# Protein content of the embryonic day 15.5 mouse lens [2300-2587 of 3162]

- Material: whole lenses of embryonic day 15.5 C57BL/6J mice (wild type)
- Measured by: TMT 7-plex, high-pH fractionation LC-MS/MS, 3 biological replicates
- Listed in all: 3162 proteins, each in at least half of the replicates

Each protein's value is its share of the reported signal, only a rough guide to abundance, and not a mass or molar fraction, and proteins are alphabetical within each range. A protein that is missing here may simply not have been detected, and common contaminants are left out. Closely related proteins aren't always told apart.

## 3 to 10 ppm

| gene | protein |
| --- | --- |
| Acaa2 | 3-ketoacyl-CoA thiolase, mitochondrial |
| Acbd6 | Acyl-CoA-binding domain-containing protein 6 |
| Acox1 | Peroxisomal acyl-coenzyme A oxidase 1 |
| Adprs | ADP-ribosylhydrolase ARH3 |
| Akap8 | A-kinase anchor protein 8 |
| Akt2 | RAC-beta serine/threonine-protein kinase |
| Amdhd2 | N-acetylglucosamine-6-phosphate deacetylase |
| Anks1a | Ankyrin repeat and SAM domain-containing protein 1A |
| Anxa4 | Annexin A4 |
| Apmap | Adipocyte plasma membrane-associated protein |
| Appbp2 | Amyloid protein-binding protein 2 |
| Arfgap3/Arfgap2 | ADP-ribosylation factor GTPase-activating protein 3 |
| Arhgap12 | Rho GTPase-activating protein 12 |
| Arhgap17 | Rho GTPase-activating protein 17 |
| Arhgdib | Rho GDP-dissociation inhibitor 2 |
| Arid1a | AT-rich interactive domain-containing protein 1A |
| Arih2 | E3 ubiquitin-protein ligase ARIH2 |
| Arl8a | ADP-ribosylation factor-like protein 8A |
| Armc8 | Armadillo repeat-containing protein 8 |
| Armcx2 | Armadillo repeat-containing X-linked protein 2 |
| Arpin | Arpin |
| Asap2 | Arf-GAP with SH3 domain, ANK repeat and PH domain-containing protein 2 |
| Ascc3 | Activating signal cointegrator 1 complex subunit 3 |
| Atad1 | Outer mitochondrial transmembrane helix translocase |
| Atg4b | Cysteine protease ATG4B |
| Atl3 | Atlastin-3 |
| Atrx | Transcriptional regulator ATRX |
| Babam2 | BRISC and BRCA1-A complex member 2 |
| Baz1b | Tyrosine-protein kinase BAZ1B |
| Bcap29 | B-cell receptor-associated protein 29 |
| Birc7 | Baculoviral IAP repeat-containing protein 7 |
| Bnip1 | Vesicle transport protein SEC20 |
| Bsdc1 | BSD domain-containing protein 1 |
| Btbd17 | BTB/POZ domain-containing protein 17 |
| Camk2d | Calcium/calmodulin-dependent protein kinase type II subunit delta |
| Capn1 | Calpain-1 catalytic subunit |
| Carnmt1 | Carnosine N-methyltransferase |
| Cc2d1b | Coiled-coil and C2 domain-containing protein 1B |
| Ccdc50 | Coiled-coil domain-containing protein 50 |
| Ccdc85c | Coiled-coil domain-containing protein 85C |
| Cd99l2 | CD99 antigen-like protein 2 |
| Cdc23 | Cell division cycle protein 23 homolog |
| Cdc42bpb | Serine/threonine-protein kinase MRCK beta |
| Cdk11b | Cyclin-dependent kinase 11B |
| Cert1 | Ceramide transfer protein |
| Cfap20 | Cilia- and flagella-associated protein 20 |
| Cfap418 | Cilia- and flagella-associated protein 418 |
| Cgnl1 | Cingulin-like protein 1 |
| Champ1 | Chromosome alignment-maintaining phosphoprotein 1 |
| Clptm1 | Putative lipid scramblase CLPTM1 |
| Cnpy4 | Protein canopy homolog 4 |
| Cntf | Ciliary neurotrophic factor |
| Col12a1 | Collagen alpha-1(XII) chain |
| Colgalt1 | Procollagen galactosyltransferase 1 |
| Commd8 | COMM domain-containing protein 8 |
| Cpne7 | Copine-7 |
| Cpt1a | Carnitine O-palmitoyltransferase 1, liver isoform |
| Cr1l | Complement component receptor 1-like protein |
| Crbn | Protein cereblon |
| Crim1 | Cysteine-rich motor neuron 1 protein |
| Crlf3 | Cytokine receptor-like factor 3 |
| Crmp1/Dpysl3 | Dihydropyrimidinase-related protein 1 |
| Csrp2 | Cysteine and glycine-rich protein 2 |
| Cst3 | Cystatin-C |
| Cul7 | Cullin-7 |
| Cyb5b | Cytochrome b5 type B |
| D8Ertd738e | Leydig cell tumor 10 kDa protein homolog |
| Dcaf7 | DDB1- and CUL4-associated factor 7 |
| Dcaf8 | DDB1- and CUL4-associated factor 8 |
| Dctpp1 | dCTP pyrophosphatase 1 |
| Dhx32 | Putative pre-mRNA-splicing factor ATP-dependent RNA helicase DHX32 |
| Dnajb12 | DnaJ homolog subfamily B member 12 |
| Dnajc5 | DnaJ homolog subfamily C member 5 |
| Dnajc9 | DnaJ homolog subfamily C member 9 |
| Dnmt1 | DNA (cytosine-5)-methyltransferase 1 |
| Dop1b | Protein DOP1B |
| Dpcd | Protein DPCD |
| Dpysl4 | Dihydropyrimidinase-related protein 4 |
| Elp4 | Elongator complex protein 4 |
| Epm2aip1 | EPM2A-interacting protein 1 |
| Exosc2 | Exosome complex component RRP4 |
| Exosc7 | Exosome complex exonuclease RRP42 |
| Fam114a1 | Protein Noxp20 |
| Fam210b | Protein FAM210B, mitochondrial |
| Fcho2 | F-BAR domain only protein 2 |
| Fech | Ferrochelatase, mitochondrial |
| Fgg | Fibrinogen gamma chain |
| Fmr1 | Fragile X messenger ribonucleoprotein 1 |
| Fn1 | Fibronectin |
| Fsd1l | FSD1-like protein |
| Fth1 | Ferritin heavy chain |
| Fyco1 | FYVE and coiled-coil domain-containing protein 1 |
| Galnt1 | Polypeptide N-acetylgalactosaminyltransferase 1 |
| Gatd1 | Glutamine amidotransferase-like class 1 domain-containing protein 1 |
| Gigyf2 | GRB10-interacting GYF protein 2 |
| Git1 | ARF GTPase-activating protein GIT1 |
| Glul | Glutamine synthetase |
| Gnaq | Guanine nucleotide-binding protein G(q) subunit alpha |
| Golga2 | Golgin subfamily A member 2 |
| Gosr2 | Golgi SNAP receptor complex member 2 |
| Gprasp1 | G-protein coupled receptor-associated sorting protein 1 |
| Gpsm1 | G-protein-signaling modulator 1 |
| Grcc10 | Protein C10 |
| Grn | Progranulin |
| Gsk3b | Glycogen synthase kinase-3 beta |
| Gstm6 | Glutathione S-transferase Mu 6 |
| Gtf2e2 | General transcription factor IIE subunit 2 |
| Gtf3c1 | General transcription factor 3C polypeptide 1 |
| Gulp1 | PTB domain-containing engulfment adapter protein 1 |
| Hdac2 | Histone deacetylase 2 |
| Hexa | Beta-hexosaminidase subunit alpha |
| Hmgn5 | High mobility group nucleosome-binding domain-containing protein 5 |
| Hopx | Homeodomain-only protein |
| Hsdl1 | Inactive hydroxysteroid dehydrogenase-like protein 1 |
| Ik | Protein Red |
| Ints3 | Integrator complex subunit 3 |
| Ints7 | Integrator complex subunit 7 |
| Irgq | Immunity-related GTPase family Q protein |
| Itpk1 | Inositol-tetrakisphosphate 1-kinase |
| Jmjd6 | Bifunctional arginine demethylase and lysyl-hydroxylase JMJD6 |
| Lamtor1 | Ragulator complex protein LAMTOR1 |
| Lancl2 | LanC-like protein 2 |
| Lig1 | DNA ligase 1 |
| Lpcat1 | Lysophosphatidylcholine acyltransferase 1 |
| Lrrc20 | Leucine-rich repeat-containing protein 20 |
| Lrrc57 | Leucine-rich repeat-containing protein 57 |
| Macroh2a2 | Core histone macro-H2A.2 |
| Maoa | Amine oxidase [flavin-containing] A |
| Map1a/Map1b | Microtubule-associated protein 1A |
| Mat2b | Methionine adenosyltransferase 2 subunit beta |
| Mbd3 | Methyl-CpG-binding domain protein 3 |
| Mccc1 | Methylcrotonoyl-CoA carboxylase subunit alpha, mitochondrial |
| Mcmbp | Mini-chromosome maintenance complex-binding protein |
| Mcts1 | Malignant T-cell-amplified sequence 1 |
| Mfge8 | Lactadherin |
| Mfn2 | Mitofusin-2 |
| Mkln1 | Muskelin |
| Mrpl13 | Large ribosomal subunit protein uL13m |
| Mrpl37 | Large ribosomal subunit protein mL37 |
| Mrps23 | Small ribosomal subunit protein mS23 |
| Mrto4 | mRNA turnover protein 4 homolog |
| Mtfr1l | Mitochondrial fission regulator 1-like |
| Mthfs | 5-formyltetrahydrofolate cyclo-ligase |
| Mvp | Major vault protein |
| Myh3 | Myosin-3 |
| Nat10 | RNA cytidine acetyltransferase |
| Ncapd2 | Condensin complex subunit 1 |
| Ncbp2 | Nuclear cap-binding protein subunit 2 |
| Nck1 | SH2/SH3 adapter protein Nck1 |
| Ndrg4 | Protein NDRG4 |
| Ndufs5 | NADH dehydrogenase [ubiquinone] iron-sulfur protein 5 |
| Ndufs8 | NADH dehydrogenase [ubiquinone] iron-sulfur protein 8, mitochondrial |
| Necap2 | Adaptin ear-binding coat-associated protein 2 |
| Nelfcd | Negative elongation factor D |
| Nip7 | 60S ribosome subunit biogenesis protein NIP7 homolog |
| Nipsnap1 | Protein NipSnap homolog 1 |
| Nln | Neurolysin, mitochondrial |
| Nubp1 | Cytosolic Fe-S cluster assembly factor NUBP1 |
| Nudcd1 | NudC domain-containing protein 1 |
| Nudcd3 | NudC domain-containing protein 3 |
| Nudt4 | Diphosphoinositol polyphosphate phosphohydrolase 2 |
| Nup160 | Nuclear pore complex protein Nup160 |
| Obsl1 | Obscurin-like protein 1 |
| Otud7b | OTU domain-containing protein 7B |
| P4ha2 | Prolyl 4-hydroxylase subunit alpha-2 |
| Pacs2 | Phosphofurin acidic cluster sorting protein 2 |
| Paf1 | RNA polymerase II-associated factor 1 homolog |
| Papola | Poly(A) polymerase alpha |
| Pc | Pyruvate carboxylase, mitochondrial |
| Pdcl3 | Phosducin-like protein 3 |
| Pef1 | Peflin |
| Pld3 | 5'-3' exonuclease PLD3 |
| Pmm2 | Phosphomannomutase 2 |
| Pnkp | Bifunctional polynucleotide phosphatase/kinase |
| Pnpla6 | Patatin-like phospholipase domain-containing protein 6 |
| Pofut1 | GDP-fucose protein O-fucosyltransferase 1 |
| Pofut2 | GDP-fucose protein O-fucosyltransferase 2 |
| Poglut1 | Protein O-glucosyltransferase 1 |
| Poldip3 | Polymerase delta-interacting protein 3 |
| Polr2d | DNA-directed RNA polymerase II subunit RPB4 |
| Polr2e | DNA-directed RNA polymerases I, II, and III subunit RPABC1 |
| Polr2g | DNA-directed RNA polymerase II subunit RPB7 |
| Ppfibp1 | Liprin-beta-1 |
| Ppic | Peptidyl-prolyl cis-trans isomerase C |
| Ppp1r11 | E3 ubiquitin-protein ligase PPP1R11 |
| Ppp1r8 | Nuclear inhibitor of protein phosphatase 1 |
| Ppp2r5e/Ppp2r5b | Serine/threonine-protein phosphatase 2A 56 kDa regulatory subunit epsilon isoform |
| Ppp4c | Serine/threonine-protein phosphatase 4 catalytic subunit |
| Ppp4r1 | Serine/threonine-protein phosphatase 4 regulatory subunit 1 |
| Ppp6r1 | Serine/threonine-protein phosphatase 6 regulatory subunit 1 |
| Prkg1 | cGMP-dependent protein kinase 1 |
| Prp4k | Serine/threonine-protein kinase PRP4 homolog |
| Prpf3 | U4/U6 small nuclear ribonucleoprotein Prp3 |
| Prpf4 | U4/U6 small nuclear ribonucleoprotein Prp4 |
| Ptges2 | Prostaglandin E synthase 2 |
| Ptk2 | Focal adhesion kinase 1 |
| Q8C5K5 | Uncharacterized protein CXorf38 homolog |
| Q91V76 | Ester hydrolase C11orf54 homolog |
| Rab2b | Ras-related protein Rab-2B |
| Rab3gap2 | Rab3 GTPase-activating protein non-catalytic subunit |
| Rabep1 | Rab GTPase-binding effector protein 1 |
| Rabgap1 | Rab GTPase-activating protein 1 |
| Rabggta | Geranylgeranyl transferase type-2 subunit alpha |
| Rap2b | Ras-related protein Rap-2b |
| Rap2c/Rap2b/Rap2a | Ras-related protein Rap-2c |
| Rbbp9 | Serine hydrolase RBBP9 |
| Rcc1 | Regulator of chromosome condensation |
| Rnps1 | RNA-binding protein with serine-rich domain 1 |
| Rufy1 | RUN and FYVE domain-containing protein 1 |
| Scrib | Protein scribble homolog |
| Sdhc | Succinate dehydrogenase cytochrome b560 subunit, mitochondrial |
| Sdhd | Succinate dehydrogenase [ubiquinone] cytochrome b small subunit, mitochondrial |
| Sec63 | Translocation protein SEC63 homolog |
| Sel1l | Protein sel-1 homolog 1 |
| Sf3b4 | Splicing factor 3B subunit 4 |
| Sirt2 | NAD-dependent protein deacetylase sirtuin-2 |
| Slc12a2 | Solute carrier family 12 member 2 |
| Slc16a1 | Monocarboxylate transporter 1 |
| Slc25a1 | Tricarboxylate transport protein, mitochondrial |
| Slc25a12 | Electrogenic aspartate/glutamate antiporter SLC25A12, mitochondrial |
| Slc25a20 | Mitochondrial carnitine/acylcarnitine carrier protein |
| Slc4a1 | Band 3 anion transport protein |
| Slirp | SRA stem-loop-interacting RNA-binding protein, mitochondrial |
| Slmap | Sarcolemmal membrane-associated protein |
| Sltm | SAFB-like transcription modulator |
| Smad2 | Mothers against decapentaplegic homolog 2 |
| Smarcc2 | SWI/SNF complex subunit SMARCC2 |
| Smarcd1 | SWI/SNF-related matrix-associated actin-dependent regulator of chromatin subfamily D member 1 |
| Smyd2 | N-lysine methyltransferase SMYD2 |
| Snrpf | Small nuclear ribonucleoprotein F |
| Sntb1 | Beta-1-syntrophin |
| Snx9 | Sorting nexin-9 |
| Son | Protein SON |
| Spag7 | Sperm-associated antigen 7 |
| Specc1 | Cytospin-B |
| Spon1 | Spondin-1 |
| Spryd4 | SPRY domain-containing protein 4 |
| Srpk2 | SRSF protein kinase 2 |
| Ssr3 | Translocon-associated protein subunit gamma |
| Stam2 | Signal transducing adapter molecule 2 |
| Stfa1 | Stefin-1 |
| Stk3 | Serine/threonine-protein kinase 3 |
| Strn | Striatin |
| Stx7 | Syntaxin-7 |
| Stx8 | Syntaxin-8 |
| Sumf2 | Inactive C-alpha-formylglycine-generating enzyme 2 |
| Supt16h | FACT complex subunit SPT16 |
| Syap1 | Synapse-associated protein 1 |
| Synj2bp | Synaptojanin-2-binding protein |
| Sypl1 | Synaptophysin-like protein 1 |
| Tbcel | Tubulin-specific chaperone cofactor E-like protein |
| Tbrg4 | FAST kinase domain-containing protein 4 |
| Tjp2 | Tight junction protein 2 |
| Tmco1 | Calcium load-activated calcium channel |
| Tmem167a | Protein kish-A |
| Tollip | Toll-interacting protein |
| Trim2 | Tripartite motif-containing protein 2 |
| Ttc5 | Tetratricopeptide repeat protein 5 |
| Ttr | Transthyretin |
| Tubg1 | Tubulin gamma-1 chain |
| Txlna | Alpha-taxilin |
| Uap1l1 | UDP-N-acetylhexosamine pyrophosphorylase-like protein 1 |
| Ube2g1 | Ubiquitin-conjugating enzyme E2 G1 |
| Ube2q1 | Ubiquitin-conjugating enzyme E2 Q1 |
| Ube2r2 | Ubiquitin-conjugating enzyme E2 R2 |
| Ufsp2 | Ufm1-specific protease 2 |
| Unc119 | Protein unc-119 homolog A |
| Use1 | Vesicle transport protein USE1 |
| Usp11 | Ubiquitin carboxyl-terminal hydrolase 11 |
| Usp19 | Ubiquitin carboxyl-terminal hydrolase 19 |
| Usp39 | Ubiquitin carboxyl-terminal hydrolase 39 |
| Vac14 | Protein VAC14 homolog |
| Vat1l | Synaptic vesicle membrane protein VAT-1 homolog-like |
| Vcpip1 | Deubiquitinating protein VCPIP1 |
| Vma22 | Vacuolar ATPase assembly protein VMA22 |
| Vps53 | Vacuolar protein sorting-associated protein 53 homolog |
| Wdr11 | WD repeat-containing protein 11 |
| Wdr37 | WD repeat-containing protein 37 |
| Wfs1 | Wolframin |
| Xpo4 | Exportin-4 |
| Xrcc5 | X-ray repair cross-complementing protein 5 |
| Yes1/Src | Tyrosine-protein kinase Yes |
| Ythdf2/Ythdf3 | YTH domain-containing family protein 2 |
| Yy1 | Transcriptional repressor protein YY1 |
| Zc3h11a | Zinc finger CCCH domain-containing protein 11A |
| Zmpste24 | CAAX prenyl protease 1 homolog |
| Znf330 | Zinc finger protein 330 |
| Znf512 | Zinc finger protein 512 |